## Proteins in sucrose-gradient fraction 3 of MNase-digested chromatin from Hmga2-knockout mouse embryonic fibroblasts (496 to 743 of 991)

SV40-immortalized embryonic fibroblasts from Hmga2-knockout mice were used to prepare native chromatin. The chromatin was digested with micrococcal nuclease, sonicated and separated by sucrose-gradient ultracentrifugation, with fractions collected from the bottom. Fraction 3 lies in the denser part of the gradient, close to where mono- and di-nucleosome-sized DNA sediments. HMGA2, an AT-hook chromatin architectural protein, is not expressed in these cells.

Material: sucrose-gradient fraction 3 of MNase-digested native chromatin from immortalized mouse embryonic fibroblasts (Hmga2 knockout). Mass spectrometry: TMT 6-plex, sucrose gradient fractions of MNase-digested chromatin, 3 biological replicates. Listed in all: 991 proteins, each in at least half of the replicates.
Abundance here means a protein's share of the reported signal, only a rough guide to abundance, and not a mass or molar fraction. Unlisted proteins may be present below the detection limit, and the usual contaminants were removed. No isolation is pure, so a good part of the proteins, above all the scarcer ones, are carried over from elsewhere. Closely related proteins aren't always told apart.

- Polr1d (DNA-directed RNA polymerases I and III subunit RPAC2) [0.026%]
- Cnot1 (CCR4-NOT transcription complex subunit 1) [0.026%]
- Psmd14 (26S proteasome non-ATPase regulatory subunit 14) [0.025%]
- Cops7a (COP9 signalosome complex subunit 7a) [0.025%]
- Rps12 (Small ribosomal subunit protein eS12) [0.025%]
- Cops3 (COP9 signalosome complex subunit 3) [0.025%]
- Grwd1 (Glutamate-rich WD repeat-containing protein 1) [0.025%]
- Ddx42 (ATP-dependent RNA helicase DDX42) [0.025%]
- Rpl36a (Large ribosomal subunit protein eL42) [0.025%]
- Nhp2 (H/ACA ribonucleoprotein complex subunit 2) [0.025%]
- Champ1 (Chromosome alignment-maintaining phosphoprotein 1) [0.025%]
- Rpl14 (Large ribosomal subunit protein eL14) [0.025%]
- Cops5 (COP9 signalosome complex subunit 5) [0.025%]
- Rpl13 (Large ribosomal subunit protein eL13) [0.025%]
- Parp2 (Poly [ADP-ribose] polymerase 2) [0.024%]
- Aatf (Protein AATF) [0.024%]
- Dnaja1 (DnaJ homolog subfamily A member 1) [0.024%]
- Mapre1 (Microtubule-associated protein RP/EB family member 1) [0.024%]
- Capzb (F-actin-capping protein subunit beta) [0.024%]
- Nup107 (Nuclear pore complex protein Nup107) [0.024%]
- Rps27l (Small ribosomal subunit protein eS27-like) [0.024%]
- Pcolce (Procollagen C-endopeptidase enhancer 1) [0.024%]
- Pkm (Pyruvate kinase PKM) [0.024%]
- Fbln2 (Fibulin-2) [0.024%]
- Psmd13 (26S proteasome non-ATPase regulatory subunit 13) [0.023%]
- Exosc2 (Exosome complex component RRP4) [0.023%]
- Srsf5 (Serine/arginine-rich splicing factor 5) [0.023%]
- Rps26 (Small ribosomal subunit protein eS26) [0.023%]
- Copb2 (Coatomer subunit beta') [0.023%]
- Gja1 (Gap junction alpha-1 protein) [0.023%]
- Dctn3 (Dynactin subunit 3) [0.023%]
- Dazap1 (DAZ-associated protein 1) [0.023%]
- Sdha (Succinate dehydrogenase [ubiquinone] flavoprotein subunit, mitochondrial) [0.023%]
- Csnk2b (Casein kinase II subunit beta) [0.022%]
- Cpsf4 (Cleavage and polyadenylation specificity factor subunit 4) [0.022%]
- Tmed7 (Transmembrane emp24 domain-containing protein 7) [0.022%]
- Arcn1 (Coatomer subunit delta) [0.022%]
- Tmed9 (Transmembrane emp24 domain-containing protein 9) [0.022%]
- Ifi211/Ifi205a (Interferon-activable protein 211) [0.022%]
- Sec22b (Vesicle-trafficking protein SEC22b) [0.021%]
- Exosc4 (Exosome complex component RRP41) [0.021%]
- Polb (DNA polymerase beta) [0.021%]
- Ddx39b (Spliceosome RNA helicase Ddx39b) [0.021%]
- Cul4b (Cullin-4B) [0.021%]
- Nkrf (NF-kappa-B-repressing factor) [0.021%]
- Cox4i1 (Cytochrome c oxidase subunit 4 isoform 1, mitochondrial) [0.021%]
- Fbxo38 (F-box only protein 38) [0.021%]
- H2bc4/H2bc9/H2bc18/… (Histone H2B type 1-C/E/G) [0.021%]
- Gps1 (COP9 signalosome complex subunit 1) [0.021%]
- Actn4 (Alpha-actinin-4) [0.02%]
- Pdia6 (Protein disulfide-isomerase A6) [0.02%]
- Myl12b (Myosin regulatory light chain 12B) [0.02%]
- Cdk1 (Cyclin-dependent kinase 1) [0.02%]
- Exosc6 (Exosome complex component MTR3) [0.02%]
- Spin1 (Spindlin-1) [0.02%]
- Ss18 (Protein SSXT) [0.02%]
- Rprd1a (Regulation of nuclear pre-mRNA domain-containing protein 1A) [0.02%]
- Srsf11 (Serine and arginine-rich splicing factor 11) [0.019%]
- Pak1ip1 (p21-activated protein kinase-interacting protein 1) [0.019%]
- H1-2 (Histone H1.2) [0.019%]
- Ppwd1 (Peptidylprolyl isomerase domain and WD repeat-containing protein 1) [0.019%]
- Ppie (Peptidyl-prolyl cis-trans isomerase E) [0.019%]
- Carmil1 (F-actin-uncapping protein LRRC16A) [0.019%]
- Dnhd1 (Dynein heavy chain domain-containing protein 1) [0.019%]
- Psmc6 (26S proteasome regulatory subunit 10B) [0.019%]
- Polr1c (DNA-directed RNA polymerases I and III subunit RPAC1) [0.019%]
- Cggbp1 (CGG triplet repeat-binding protein 1) [0.019%]
- Snrpe (Small nuclear ribonucleoprotein E) [0.019%]
- Pin4 (Peptidyl-prolyl cis-trans isomerase NIMA-interacting 4) [0.019%]
- Wdr37 (WD repeat-containing protein 37) [0.019%]
- Ehd1 (EH domain-containing protein 1) [0.019%]
- Nup98 (Nuclear pore complex protein Nup98-Nup96) [0.018%]
- Uqcrc2 (Cytochrome b-c1 complex subunit 2, mitochondrial) [0.018%]
- Larp1 (La-related protein 1) [0.018%]
- Lyar (Cell growth-regulating nucleolar protein) [0.018%]
- Trps1 (Zinc finger transcription factor Trps1) [0.018%]
- Hspe1 (10 kDa heat shock protein, mitochondrial) [0.018%]
- Phf3 (PHD finger protein 3) [0.018%]
- Rpl13a (Large ribosomal subunit protein uL13) [0.018%]
- Slc25a24 (Mitochondrial adenyl nucleotide antiporter SLC25A24) [0.018%]
- Cdk2 (Cyclin-dependent kinase 2) [0.018%]
- Cyp51a1 (Lanosterol 14-alpha demethylase) [0.017%]
- Fkbp3 (Peptidyl-prolyl cis-trans isomerase FKBP3) [0.017%]
- Rpn2 (Dolichyl-diphosphooligosaccharide--protein glycosyltransferase subunit 2) [0.017%]
- Edc4 (Enhancer of mRNA-decapping protein 4) [0.017%]
- Eml4 (Echinoderm microtubule-associated protein-like 4) [0.017%]
- Dynll2 (Dynein light chain 2, cytoplasmic) [0.017%]
- Ccnb1 (G2/mitotic-specific cyclin-B1) [0.017%]
- Pdgfrb (Platelet-derived growth factor receptor beta) [0.016%]
- Nup160 (Nuclear pore complex protein Nup160) [0.016%]
- Septin3 (Neuronal-specific septin-3) [0.016%]
- Mmp14 (Matrix metalloproteinase-14) [0.016%]
- Csrp1 (Cysteine and glycine-rich protein 1) [0.016%]
- Dnajc2 (DnaJ homolog subfamily C member 2) [0.016%]
- Cryzl1 (Quinone oxidoreductase-like protein 1) [0.016%]
- Cbll1 (E3 ubiquitin-protein ligase Hakai) [0.016%]
- Rab5c/Rab5b (Ras-related protein Rab-5C) [0.015%]
- Ctnnd1 (Catenin delta-1) [0.015%]
- Fmr1 (Fragile X messenger ribonucleoprotein 1) [0.015%]
- Prc1 (Protein regulator of cytokinesis 1) [0.015%]
- Oxct1 (Succinyl-CoA:3-ketoacid coenzyme A transferase 1, mitochondrial) [0.015%]
- Parva (Alpha-parvin) [0.015%]
- S100a6 (Protein S100-A6) [0.015%]
- Eif5a (Eukaryotic translation initiation factor 5A-1) [0.015%]
- Setd1a (Histone-lysine N-methyltransferase SETD1A) [0.014%]
- Baiap2 (BAR/IMD domain-containing adapter protein 2) [0.014%]
- M6pr (Cation-dependent mannose-6-phosphate receptor) [0.014%]
- Wdr48 (WD repeat-containing protein 48) [0.014%]
- Chd2 (Chromodomain-helicase-DNA-binding protein 2) [0.014%]
- Abt1 (Activator of basal transcription 1) [0.014%]
- Basp1 (Brain acid soluble protein 1) [0.014%]
- Myo1c (Unconventional myosin-Ic) [0.014%]
- Pgrmc1 (Membrane-associated progesterone receptor component 1) [0.014%]
- Pcna (Proliferating cell nuclear antigen) [0.014%]
- Naca (Nascent polypeptide-associated complex subunit alpha, muscle-specific form) [0.014%]
- Isy1 (Pre-mRNA-splicing factor ISY1 homolog) [0.014%]
- Sh3kbp1 (SH3 domain-containing kinase-binding protein 1) [0.014%]
- Copb1 (Coatomer subunit beta) [0.014%]
- Bin1 (Myc box-dependent-interacting protein 1) [0.014%]
- Psmd12 (26S proteasome non-ATPase regulatory subunit 12) [0.014%]
- Terf2 (Telomeric repeat-binding factor 2) [0.014%]
- Cdyl (Chromodomain Y-like protein) [0.014%]
- Sap30 (Histone deacetylase complex subunit SAP30) [0.014%]
- Zfp384 (Zinc finger protein 384) [0.014%]
- Rab1b (Ras-related protein Rab-1B) [0.014%]
- Cdkn2a (Tumor suppressor ARF) [0.014%]
- Tmem109 (Voltage-gated monoatomic cation channel TMEM109) [0.013%]
- Abraxas1 (BRCA1-A complex subunit Abraxas 1) [0.013%]
- Ifitm3 (Interferon-induced transmembrane protein 3) [0.013%]
- Calr (Calreticulin) [0.013%]
- COX2 (Cytochrome c oxidase subunit 2) [0.013%]
- Pclaf (PCNA-associated factor) [0.013%]
- Nol10 (Nucleolar protein 10) [0.013%]
- Bysl (Bystin) [0.013%]
- Dnajc13 (DnaJ heat shock protein family (Hsp40) member C13) [0.013%]
- Taf5 (Transcription initiation factor TFIID subunit 5) [0.013%]
- Rpl36 (Large ribosomal subunit protein eL36) [0.013%]
- Rtn1 (Reticulon-1) [0.012%]
- Cdc42 (Cell division control protein 42 homolog) [0.012%]
- Srsf2 (Serine/arginine-rich splicing factor 2) [0.012%]
- Pogz (Pogo transposable element with ZNF domain) [0.012%]
- Aifm1 (Apoptosis-inducing factor 1, mitochondrial) [0.012%]
- Naa20 (N-alpha-acetyltransferase 20) [0.012%]
- Tma7 (Translation machinery-associated protein 7) [0.012%]
- Galnt2 (Polypeptide N-acetylgalactosaminyltransferase 2) [0.012%]
- Sec13 (Protein SEC13 homolog) [0.012%]
- Sap30l (Histone deacetylase complex subunit SAP30L) [0.012%]
- Hspa14 (Heat shock 70 kDa protein 14) [0.012%]
- Atp5mf (ATP synthase F(0) complex subunit f, mitochondrial) [0.012%]
- Chmp1b2/Chmp1b1 (Charged multivesicular body protein 1B2) [0.012%]
- Hadh (Hydroxyacyl-coenzyme A dehydrogenase, mitochondrial) [0.011%]
- Clasp2 (CLIP-associating protein 2) [0.011%]
- Ppp1cb (Serine/threonine-protein phosphatase PP1-beta catalytic subunit) [0.011%]
- Tm9sf4 (Transmembrane 9 superfamily member 4) [0.011%]
- Psmd7 (26S proteasome non-ATPase regulatory subunit 7) [0.011%]
- Ngdn (Neuroguidin) [0.011%]
- Surf4 (Surfeit locus protein 4) [0.011%]
- Upf2 (Regulator of nonsense transcripts 2) [0.011%]
- Kdm6a (Lysine-specific demethylase 6A) [0.011%]
- Upf3b (UPF3 regulator of nonsense transcripts homolog B (yeast)) [0.011%]
- Arhgef2 (Rho guanine nucleotide exchange factor 2) [0.011%]
- Xab2 (Pre-mRNA-splicing factor SYF1) [0.011%]
- Rab10 (Ras-related protein Rab-10) [0.011%]
- Reep5 (Receptor expression-enhancing protein 5) [0.011%]
- Gnas (Guanine nucleotide-binding protein G(s) subunit alpha isoforms short) [0.011%]
- Lama5 (Laminin subunit alpha-5) [0.011%]
- Copg1 (Coatomer subunit gamma-1) [0.011%]
- Luc7l (Putative RNA-binding protein Luc7-like 1) [0.011%]
- Exosc1 (Exosome complex component CSL4) [0.011%]
- Rer1 (Protein RER1) [0.01%]
- Atp5if1 (ATPase inhibitor, mitochondrial) [0.01%]
- Dnah3 (Dynein axonemal heavy chain 3) [0.01%]
- Myadm (Myeloid-associated differentiation marker) [0.01%]
- Fam3c (Protein FAM3C) [0.01%]
- Bst2 (Bone marrow stromal antigen 2) [0.01%]
- Dhx29 (ATP-dependent RNA helicase DHX29) [0.01%]
- Mcts1 (Malignant T-cell-amplified sequence 1) [0.01%]
- Ube2i (SUMO-conjugating enzyme UBC9) [0.01%]
- Ly75 (Lymphocyte antigen 75) [0.01%]
- Cox5a (Cytochrome c oxidase subunit 5A, mitochondrial) [0.0099%]
- Skic8 (Superkiller complex protein 8) [0.0099%]
- Prmt5 (Protein arginine N-methyltransferase 5) [0.0099%]
- Ap2s1 (AP-2 complex subunit sigma) [0.0097%]
- Tpt1 (Translationally-controlled tumor protein) [0.0097%]
- Chmp4b (Charged multivesicular body protein 4b) [0.0095%]
- Tomm22 (Mitochondrial import receptor subunit TOM22 homolog) [0.0095%]
- Srfbp1 (Serum response factor-binding protein 1) [0.0094%]
- Ktn1 (Kinectin) [0.0093%]
- Rab14 (Ras-related protein Rab-14) [0.0093%]
- Dpy30 (Protein dpy-30 homolog) [0.0092%]
- Tnks1bp1 (182 kDa tankyrase-1-binding protein) [0.0092%]
- Ergic1 (Endoplasmic reticulum-Golgi intermediate compartment protein 1) [0.0091%]
- Atp6v1e1 (V-type proton ATPase subunit E 1) [0.0091%]
- Calu (Calumenin) [0.0091%]
- Smad5/Smad1 (Mothers against decapentaplegic homolog 5) [0.0089%]
- Rpl22l1 (Ribosomal protein eL22-like 1) [0.0089%]
- Polr2k (DNA-directed RNA polymerases I, II, and III subunit RPABC4) [0.0087%]
- Eif4h (Eukaryotic translation initiation factor 4H) [0.0086%]
- Erp44 (Endoplasmic reticulum resident protein 44) [0.0086%]
- Prpf3 (U4/U6 small nuclear ribonucleoprotein Prp3) [0.0085%]
- Fkbp2 (Peptidyl-prolyl cis-trans isomerase FKBP2) [0.0085%]
- Tm9sf2 (Transmembrane 9 superfamily member 2) [0.0085%]
- Slc4a1ap (Solute carrier family 4 (anion exchanger), member 1, adaptor protein) [0.0084%]
- C1qbp (Complement component 1 Q subcomponent-binding protein, mitochondrial) [0.0083%]
- Ssr1 (Translocon-associated protein subunit alpha) [0.0082%]
- Tial1 (Nucleolysin TIAR) [0.0081%]
- Morf4l2 (Mortality factor 4-like protein 2) [0.0081%]
- Cyb5b (Cytochrome b5 type B) [0.008%]
- Rnf40 (E3 ubiquitin-protein ligase BRE1B) [0.008%]
- Scaf4/Scaf8 (SR-related and CTD-associated factor 4) [0.008%]
- Hp1bp3 (Heterochromatin protein 1-binding protein 3) [0.008%]
- Rpl37 (Large ribosomal subunit protein eL37) [0.0079%]
- Lamc1 (Laminin subunit gamma-1) [0.0078%]
- Tbc1d31 (TBC1 domain family member 31) [0.0078%]
- Ywhaz (14-3-3 protein zeta/delta) [0.0078%]
- Srgap1/Srgap3 (SLIT-ROBO Rho GTPase-activating protein 1) [0.0078%]
- Lsm12 (Protein LSM12) [0.0077%]
- Hnrnph2 (Heterogeneous nuclear ribonucleoprotein H2) [0.0077%]
- Gng5 (Guanine nucleotide-binding protein G(I)/G(S)/G(O) subunit gamma-5) [0.0076%]
- Srp14 (Signal recognition particle 14 kDa protein) [0.0076%]
- Rrp9 (U3 small nucleolar RNA-interacting protein 2) [0.0076%]
- Terf2ip (Telomeric repeat-binding factor 2-interacting protein 1) [0.0075%]
- Ttf2 (Transcription termination factor 2) [0.0074%]
- Tmed4 (Transmembrane emp24 domain-containing protein 4) [0.0074%]
- Cdv3 (Protein CDV3) [0.0074%]
- Col6a3 (Collagen alpha-3(VI) chain) [0.0074%]
- Rbx1 (E3 ubiquitin-protein ligase RBX1) [0.0074%]
- Nucb1 (Nucleobindin-1) [0.0074%]
- Nelfb (Negative elongation factor B) [0.0073%]
- Bag2 (BAG family molecular chaperone regulator 2) [0.0072%]
- S100a11 (Protein S100-A11) [0.0072%]
- Nup37 (Nucleoporin Nup37) [0.0072%]
- Scamp3 (Secretory carrier-associated membrane protein 3) [0.0072%]
- Tmx3 (Protein disulfide-isomerase TMX3) [0.0072%]
- Rtn3 (Reticulon-3) [0.0072%]
- Cstf2t (Cleavage stimulation factor subunit 2 tau variant) [0.0071%]
- Tasor (Protein TASOR) [0.007%]
- Poldip3 (Polymerase delta-interacting protein 3) [0.0069%]
- Rps29 (Small ribosomal subunit protein uS14) [0.0069%]
- Denr (Density-regulated protein) [0.0069%]
- Ebna1bp2 (Probable rRNA-processing protein EBP2) [0.0068%]
- Srek1 (Splicing regulatory glutamine/lysine-rich protein 1) [0.0067%]
- Ptbp3 (Polypyrimidine tract-binding protein 3) [0.0067%]
- Cnot3 (CCR4-NOT transcription complex subunit 3) [0.0066%]
- Diaph2 (Protein diaphanous homolog 2) [0.0066%]
- Gpatch11 (G patch domain-containing protein 11) [0.0066%]
- Picalm (Phosphatidylinositol-binding clathrin assembly protein) [0.0065%]
- Raver1 (Ribonucleoprotein PTB-binding 1) [0.0065%]